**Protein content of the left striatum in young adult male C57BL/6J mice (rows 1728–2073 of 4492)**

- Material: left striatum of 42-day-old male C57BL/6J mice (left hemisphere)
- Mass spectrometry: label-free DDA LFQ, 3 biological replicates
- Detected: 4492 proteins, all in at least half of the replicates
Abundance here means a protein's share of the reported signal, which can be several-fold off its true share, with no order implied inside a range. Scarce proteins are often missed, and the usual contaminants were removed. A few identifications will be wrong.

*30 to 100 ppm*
- Very long-chain specific acyl-CoA dehydrogenase, mitochondrial (Acadvl)
- Arf-GAP with coiled-coil, ANK repeat and PH domain-containing protein 2 (Acap2)
- Acyl-coenzyme A thioesterase 1 (Acot1)
- Acyl-coenzyme A thioesterase 11 (Acot11)
- Peroxisomal acyl-coenzyme A oxidase 1 (Acox1)
- Actin, alpha cardiac muscle 1 (Actc1/Acta1)
- Adenylate cyclase type 9 (Adcy9)
- Adhesion G protein-coupled receptor B3 (Adgrb3)
- Adipose-secreted signaling protein (Adissp)
- Afadin (Afdn)
- Putative adenosylhomocysteinase 3 (Ahcyl2)
- Aminoacyl tRNA synthase complex-interacting multifunctional protein 2 (Aimp2)
- AH receptor-interacting protein (Aip)
- Apical junction component 1 homolog (Ajm1)
- Adenylate kinase 2, mitochondrial (Ak2)
- Adenylate kinase 4, mitochondrial (Ak4)
- A-kinase anchor protein 12 (Akap12)
- Delta-1-pyrroline-5-carboxylate synthase (Aldh18a1)
- Aldehyde dehydrogenase family 3 member A2 (Aldh3a2)
- AMP deaminase 2 (Ampd2)
- Annexin A3 (Anxa3)
- Acylamino-acid-releasing enzyme (Apeh)
- Apoptosis inhibitor 5 (Api5)
- Amyloid beta precursor like protein 1 (Aplp1)
- Amyloid beta precursor like protein 2 (Aplp2)
- Brefeldin A-inhibited guanine nucleotide-exchange protein 2 (Arfgef2)
- Arfaptin-2 (Arfip2)
- Rho guanine nucleotide exchange factor 9 (Arhgef9)
- PRA1 family protein 3 (Arl6ip5)
- Armadillo repeat-containing protein 10 (Armc10)
- Ubiquitin-like-conjugating enzyme ATG3 (Atg3)
- Cysteine protease ATG4B (Atg4b)
- Ubiquitin-like modifier-activating enzyme ATG7 (Atg7)
- Transcriptional regulator ATRX (Atrx)
- Ataxin-2-like protein (Atxn2l)
- B-cell receptor-associated protein 31 (Bcap31)
- Branched-chain-amino-acid aminotransferase, cytosolic (Bcat1)
- Mitochondrial chaperone BCS1 (Bcs1l)
- Serine/threonine-protein kinase B-raf (Braf)
- Voltage-dependent L-type calcium channel subunit alpha (Cacna1c)
- Voltage-dependent L-type calcium channel subunit beta-1 (Cacnb1)
- Voltage-dependent calcium channel gamma-3 subunit (Cacng3)
- Voltage-dependent calcium channel gamma-8 subunit (Cacng8)
- Calmodulin-regulated spectrin-associated protein 3 (Camsap3)
- F-actin-capping protein subunit alpha-1 (Capza1)
- Cysteine--tRNA ligase, cytoplasmic (Cars1)
- Catalase (Cat)
- Cyclin-Y (Ccny)
- Centriole, cilia and spindle-associated protein (Ccsap)
- OX-2 membrane glycoprotein (Cd200)
- CD9 antigen (Cd9)
- Cadherin-11 (Cdh11)
- Cyclin-dependent kinase-like 5 (Cdkl5)
- Centrosomal protein of 170 kDa protein B (Cep170b)
- Choline O-acetyltransferase (Chat)
- Clathrin interactor 1 (Clint1)
- Putative lipid scramblase CLPTM1 (Clptm1)
- Clavesin-1 (Clvs1)
- N-acylneuraminate cytidylyltransferase (Cmas)
- Calponin-3 (Cnn3)
- Cytochrome c oxidase assembly factor 7 (Coa7)
- Catechol O-methyltransferase domain-containing protein 1 (Comtd1)
- Coatomer subunit epsilon (Cope)
- Coatomer subunit gamma-1 (Copg1)
- Coatomer subunit gamma-2 (Copg2)
- COP9 signalosome complex subunit 7b (Cops7b)
- Ubiquinone biosynthesis protein COQ9, mitochondrial (Coq9)
- Copine-4 (Cpne4)
- Palmitoyl thioesterase CPT1C (Cpt1c)
- Carnitine O-acetyltransferase (Crat)
- Procathepsin L (Ctsl)
- Cullin-1 (Cul1)
- Cullin-4B (Cul4b)
- Cullin-5 (Cul5)
- NADH-cytochrome b5 reductase 1 (Cyb5r1)
- Cytoplasmic FMR1-interacting protein 1 (Cyfip1)
- Cytoglobin (Cygb)
- Diacylglycerol lipase-alpha (Dagla)
- DAZ-associated protein 1 (Dazap1)
- Lipoamide acyltransferase component of branched-chain alpha-keto acid dehydrogenase complex, mitochondrial (Dbt)
- Dynactin subunit 3 (Dctn3)
- Probable ATP-dependent RNA helicase DDX17 (Ddx17)
- 2,4-dienoyl-CoA reductase [(3E)-enoyl-CoA-producing], mitochondrial (Decr1)
- Deoxyguanosine kinase, mitochondrial (Dguok)
- Trans-1,2-dihydrobenzene-1,2-diol dehydrogenase (Dhdh)
- ATP-dependent RNA helicase DHX15 (Dhx15)
- DnaJ homolog subfamily A member 4 (Dnaja4)
- DnaJ homolog subfamily B member 11 (Dnajb11)
- DnaJ homolog subfamily B member 4 (Dnajb4)
- DnaJ homolog subfamily B member 6 (Dnajb6)
- DnaJ homolog subfamily C member 7 (Dnajc7)
- Dedicator of cytokinesis protein 4 (Dock4)
- Dystrobrevin alpha (Dtna)
- Dynein light chain Tctex-type 3 (Dynlt3)
- Proteasome adapter and scaffold protein ECM29 (Ecpas)
- Eukaryotic translation initiation factor 2 subunit 1 (Eif2s1)
- Eukaryotic translation initiation factor 2 subunit 2 (Eif2s2)
- Eukaryotic translation initiation factor 2 subunit 3, X-linked (Eif2s3x)
- Eukaryotic translation initiation factor 3 subunit E (Eif3e)
- Eukaryotic translation initiation factor 3 subunit F (Eif3f)
- Eukaryotic translation initiation factor 3 subunit H (Eif3h)
- Eukaryotic initiation factor 4A-III (Eif4a3)
- Eukaryotic translation initiation factor 4E (Eif4e)
- Eukaryotic translation initiation factor 4 gamma 2 (Eif4g2)
- Eukaryotic translation initiation factor 4 gamma 3 (Eif4g3)
- EARP and GARP complex-interacting protein 1 (Eipr1)
- Engulfment and cell motility protein 1 (Elmo1)
- ELMO domain-containing protein 1 (Elmod1)
- Emerin (Emd)
- ERI1 exoribonuclease 3 (Eri3)
- Erlin-2 (Erlin2)
- Persulfide dioxygenase ETHE1, mitochondrial (Ethe1)
- Ena/VASP-like protein (Evl)
- RNA-binding protein EWS (Ewsr1)
- Fatty acid-binding protein, brain (Fabp7)
- FAS-associated factor 2 (Faf2)
- Fumarylacetoacetase (Fah)
- Oxaloacetate tautomerase FAHD1, mitochondrial (Fahd1)
- Protein FAM131B (Fam131b)
- Protein FAM136A (Fam136a)
- Fermitin family homolog 2 (Fermt2)
- Peptidyl-prolyl cis-trans isomerase FKBP3 (Fkbp3)
- FAD synthase (Flad1)
- Filamin-A (Flna)
- Ketosamine-3-kinase (Fn3krp)
- Formin-binding protein 1-like (Fnbp1l)
- DOMON domain-containing protein FRRS1L (Frrs1l)
- Protein furry homolog (Fry)
- Tyrosine-protein kinase Fyn (Fyn)
- Glutamine amidotransferase-like class 1 domain-containing protein 1 (Gatd1)
- 1,4-alpha-glucan-branching enzyme (Gbe1)
- ADP-ribosylation factor-binding protein GGA1 (Gga1)
- ADP-ribosylation factor-binding protein GGA3 (Gga3)
- Golgi apparatus protein 1 (Glg1)
- Glutaredoxin-1 (Glrx)
- HECT domain E3 ubiquitin protein ligase 4 (Gm15800)
- Golgi reassembly-stacking protein 2 (Gorasp2)
- G-protein-signaling modulator 1 (Gpsm1)
- Phospholipid hydroperoxide glutathione peroxidase GPX4 (Gpx4)
- Protein C10 (Grcc10)
- Progranulin (Grn)
- Glutathione S-transferase A4 (Gsta4)
- Maleylacetoacetate isomerase (Gstz1)
- Histone H1.0 (H1-0)
- Haloacid dehalogenase-like hydrolase domain-containing protein 3 (Hdhd3)
- HEAT repeat-containing protein 5B (Heatr5b)
- Hydroxymethylglutaryl-CoA synthase, cytoplasmic (Hmgcs1)
- Heterogeneous nuclear ribonucleoprotein H3 (Hnrnph3)
- Heterogeneous nuclear ribonucleoprotein U-like protein 1 (Hnrnpul1)
- Protein Hook homolog 3 (Hook3)
- Inactive hydroxysteroid dehydrogenase-like protein 1 (Hsdl1)
- Heat shock 70 kDa protein 12B (Hspa12b)
- Hyccin 2 (Hycc2)
- Isoleucine--tRNA ligase, cytoplasmic (Iars1)
- Isopentenyl-diphosphate Delta-isomerase 1 (Idi1)
- Inosine-5'-monophosphate dehydrogenase 1 (Impdh1)
- Inosine-5'-monophosphate dehydrogenase 2 (Impdh2)
- Inositol polyphosphate 1-phosphatase (Inpp1)
- Inositol polyphosphate-5-phosphatase A (Inpp5a)
- Potassium voltage-gated channel subfamily A member 2 (Kcna2)
- Potassium voltage-gated channel subfamily A member 4 (Kcna4)
- Calcium-activated potassium channel subunit alpha-1 (Kcnma1)
- Kinesin light chain 2 (Klc2)
- Importin subunit alpha-3 (Kpna4)
- Importin subunit alpha-7 (Kpna6)
- Laminin subunit beta-2 (Lamb2)
- Plastin-2 (Lcp1)
- Lethal(2) giant larvae protein homolog 1 (Llgl1)
- Endoplasmic reticulum junction formation protein lunapark (Lnpk)
- Lysophospholipid acyltransferase LPCAT4 (Lpcat4)
- Lipopolysaccharide-responsive and beige-like anchor protein (Lrba)
- Leucine-rich repeat-containing protein 4B (Lrrc4b)
- Leucine-rich repeat-containing protein 57 (Lrrc57)
- Leucine-rich repeat-containing protein 59 (Lrrc59)
- Latexin (Lxn)
- Core histone macro-H2A.2 (Macroh2a2)
- Membrane-associated guanylate kinase, WW and PDZ domain-containing protein 2 (Magi2)
- Dual specificity mitogen-activated protein kinase kinase 2 (Map2k2)
- MAP7 domain-containing protein 1 (Map7d1)
- C-Jun-amino-terminal kinase-interacting protein 3 (Mapk8ip3)
- MARCKS-related protein (Marcksl1)
- Methylcrotonoyl-CoA carboxylase subunit alpha, mitochondrial (Mccc1)
- Methylcrotonoyl-CoA carboxylase beta chain, mitochondrial (Mccc2)
- Methylmalonyl-CoA epimerase, mitochondrial (Mcee)
- [F-actin]-monooxygenase MICAL3 (Mical3)
- Calcium uptake protein 3, mitochondrial (Micu3)
- Myelin-associated oligodendrocyte basic protein (Mobp)
- Large ribosomal subunit protein bL12m (Mrpl12)
- 28S ribosomal protein S36, mitochondrial (Mrps36)
- Moesin (Msn)
- Mitochondrial fission regulator 1-like (Mtfr1l)
- Metaxin 3 (Mtx3)
- Unconventional myosin-Ib (Myo1b)
- NADH dehydrogenase [ubiquinone] 1 alpha subcomplex assembly factor 2 (Ndufaf2)
- E3 ubiquitin-protein ligase NEDD4 (Nedd4)
- NIF3-like protein 1 (Nif3l1)
- NmrA-like family domain-containing protein 1 (Nmral1)
- Glycylpeptide N-tetradecanoyltransferase 2 (Nmt2)
- Nucleolar protein 3 (Nol3)
- RNA-binding protein Nova-2 (Nova2)
- Neuritin (Nrn1)
- 5'-nucleotidase (Nt5e)
- Optic atrophy 3 protein homolog (Opa3)
- Opalin (Opalin)
- Protein-arginine deiminase type-2 (Padi2)
- 4'-phosphopantetheine phosphatase (Pank4)
- Poly(rC)-binding protein 3 (Pcbp3)
- 28 kDa heat- and acid-stable phosphoprotein (Pdap1)
- Dual specificity calcium/calmodulin-dependent 3',5'-cyclic nucleotide phosphodiesterase 1A (Pde1a)
- [Pyruvate dehydrogenase (acetyl-transferring)] kinase isozyme 2, mitochondrial (Pdk2)
- Prefoldin subunit 5 (Pfdn5)
- Phosphoglycerate mutase 2 (Pgam2)
- Membrane-associated progesterone receptor component 2 (Pgrmc2)
- Membrane-associated phosphatidylinositol transfer protein 1 (Pitpnm1)
- cAMP-dependent protein kinase inhibitor alpha (Pkia)
- Phospholipase A-2-activating protein (Plaa)
- 1-phosphatidylinositol 4,5-bisphosphate phosphodiesterase gamma-1 (Plcg1)
- Inactive phospholipase C-like protein 1 (Plcl1)
- Phospholipid phosphatase 3 (Plpp3)
- Phospholipid phosphatase-related protein type 3 (Plppr3)
- Plexin-A2 (Plxna2)
- Phosphomannomutase 1 (Pmm1)
- Mitochondrial-processing peptidase subunit beta (Pmpcb)
- Purine nucleoside phosphorylase (Pnp)
- Pyridoxine-5'-phosphate oxidase (Pnpo)
- Liprin-alpha-2 (Ppfia2)
- Protein phosphatase 1E (Ppm1e)
- E3 ubiquitin-protein ligase PPP1R11 (Ppp1r11)
- Protein phosphatase 1 regulatory subunit 21 (Ppp1r21)
- Serine/threonine-protein phosphatase 2A 55 kDa regulatory subunit B gamma isoform (Ppp2r2c)
- Serine/threonine-protein phosphatase 2A 56 kDa regulatory subunit gamma isoform (Ppp2r5c)
- Serine/threonine-protein phosphatase 6 regulatory subunit 1 (Ppp6r1)
- Serine/threonine-protein phosphatase 6 regulatory subunit 2 (Ppp6r2)
- Palmitoyl-protein thioesterase 1 (Ppt1)
- Protein kinase C delta type (Prkcd)
- Protein arginine N-methyltransferase 5 (Prmt5)
- Proline dehydrogenase 1, mitochondrial (Prodh)
- Phosphoribosyl pyrophosphate synthase-associated protein 1 (Prpsap1)
- Protein PRRC2C (Prrc2c)
- Prostamide/prostaglandin F synthase (Prxl2b)
- PH and SEC7 domain-containing protein 1 (Psd)
- 26S proteasome non-ATPase regulatory subunit 6 (Psmd6)
- 26S proteasome non-ATPase regulatory subunit 8 (Psmd8)
- 26S proteasome non-ATPase regulatory subunit 9 (Psmd9)
- Focal adhesion kinase 1 (Ptk2)
- Tyrosine-protein phosphatase non-receptor type 23 (Ptpn23)
- Receptor-type tyrosine-protein phosphatase alpha (Ptpra)
- Receptor-type tyrosine-protein phosphatase F (Ptprf)
- Putative peptidyl-tRNA hydrolase PTRHD1 (Ptrhd1)
- Poly(U)-binding-splicing factor PUF60 (Puf60)
- Parvalbumin alpha (Pvalb)
- Ras-related protein Rab-3B (Rab3b)
- Ras-related protein Rab-6A (Rab6a)
- Rab-like protein 6 (Rabl6)
- Ral GTPase-activating protein subunit beta (Ralgapb)
- Rap guanine nucleotide exchange factor 4 (Rapgef4)
- RNA-binding protein 14 (Rbm14)
- RNA-binding protein 39 (Rbm39)
- Retinol-binding protein 1 (Rbp1)
- Retinol dehydrogenase 14 (Rdh14)
- Regulator of G-protein signaling 20 (Rgs20)
- Regulator of G-protein signaling 8 (Rgs8)
- Regulator of microtubule dynamics protein 3 (Rmdn3)
- RING finger protein 214 (Rnf214)
- Large ribosomal subunit protein eL14 (Rpl14)
- Large ribosomal subunit protein eL18 (Rpl18)
- Large ribosomal subunit protein eL21 (Rpl21)
- Large ribosomal subunit protein uL14 (Rpl23)
- Large ribosomal subunit protein eL24 (Rpl24)
- Large ribosomal subunit protein eL28 (Rpl28)
- Small ribosomal subunit protein uS8 (Rps15a)
- Ribosome-binding protein 1 (Rrbp1)
- RuvB-like 2 (Ruvbl2)
- Sacsin (Sacs)
- SUMO-activating enzyme subunit 1 (Sae1)
- Sec1 family domain-containing protein 1 (Scfd1)
- Sterol carrier protein 2 (Scp2)
- Epimerase family protein SDR39U1 (Sdr39u1)
- Methanethiol oxidase (Selenbp1/Selenbp2)
- Serine protease inhibitor A3K (Serpina3k)
- Serpin B6 (Serpinb6)
- Splicing factor 1 (Sf1)
- Splicing factor 3B subunit 2 (Sf3b2)
- Splicing factor 3B subunit 3 (Sf3b3)
- Small glutamine-rich tetratricopeptide repeat-containing protein beta (Sgtb)
- SH3 and multiple ankyrin repeat domains protein 2 (Shank2)
- Sickle tail protein (Skt)
- Neutral amino acid transporter A (Slc1a4)
- Long-chain fatty acid transport protein 4 (Slc27a4)
- Probable proton-coupled zinc antiporter SLC30A3 (Slc30a3)
- Sodium/calcium exchanger 1 (Slc8a1)
- SRA stem-loop-interacting RNA-binding protein, mitochondrial (Slirp)
- Stromal membrane-associated protein 2 (Smap2)
- Sorting nexin-3 (Snx3)
- Sorting nexin-4 (Snx4)
- Sorting nexin-5 (Snx5)
- Sorting nexin-6 (Snx6)
- Sortilin (Sort1)
- SPARC-like protein 1 (Sparcl1)
- SRSF protein kinase 2 (Srpk2)
- Serine/arginine-rich splicing factor 4 (Srsf4)
- Serine/arginine-rich splicing factor 7 (Srsf7)
- Striatin-interacting proteins 2 (Strip2)
- Syntaxin-binding protein 5 (Stxbp5)
- Small ubiquitin-related modifier 2 (Sumo2)
- Synaptic vesicle glycoprotein 2C (Sv2c)
- Synapsin-3 (Syn3)
- Synaptojanin-2-binding protein (Synj2bp)
- Synergin gamma (Synrg)
- Synaptotagmin-12 (Syt12)
- Synaptotagmin-2 (Syt2)
- Synaptotagmin-3 (Syt3)
- Serine/threonine-protein kinase TAO1 (Taok1)
- Threonine--tRNA ligase 2, cytoplasmic (Tars3)
- Very-long-chain enoyl-CoA reductase (Tecr)
- Teneurin-4 (Tenm4)
- Mitochondrial import inner membrane translocase subunit Tim22 (Timm22)
- Mitochondrial import inner membrane translocase subunit TIM44 (Timm44)
- Transmembrane emp24 domain-containing protein 10 (Tmed10)
- Transmembrane protein 132B (Tmem132b)
- Cell cycle control protein 50A (Tmem30a)
- Thioredoxin-related transmembrane protein 2 (Tmx2)
- Protein disulfide-isomerase TMX3 (Tmx3)
- Thioredoxin-related transmembrane protein 4 (Tmx4)
- Transportin-3 (Tnpo3)
- CCA tRNA nucleotidyltransferase 1, mitochondrial (Trnt1)
- Elongation factor Ts, mitochondrial (Tsfm)
- Tumor susceptibility gene 101 protein (Tsg101)
- Tetratricopeptide repeat protein 7B (Ttc7b)
- Tubulin--tyrosine ligase-like protein 12 (Ttll12)
- Thioredoxin domain-containing protein 17 (Txndc17)
- Thioredoxin domain-containing protein 5 (Txndc5)
- Thioredoxin reductase 2, mitochondrial (Txnrd2)
- Ubiquitin-associated protein 2-like (Ubap2l)
- Ubiquitin-fold modifier 1 (Ufm1)
- Vacuolar protein-sorting-associated protein 25 (Vps25)
- Vacuolar protein sorting-associated protein 28 homolog (Vps28)
- Vacuolar protein sorting-associated protein 53 homolog (Vps53)
- Actin-binding protein WASF3 (Wasf3)
- WD repeat-containing protein 44 (Wdr44)
- WD repeat-containing protein 48 (Wdr48)
- Methylosome protein WDR77 (Wdr77)
- Wolframin (Wfs1)
- Zinc finger C2HC domain-containing protein 1A (Zc2hc1a)
- Zinc finger RNA-binding protein (Zfr)
- Zinc finger protein 638 (Znf638)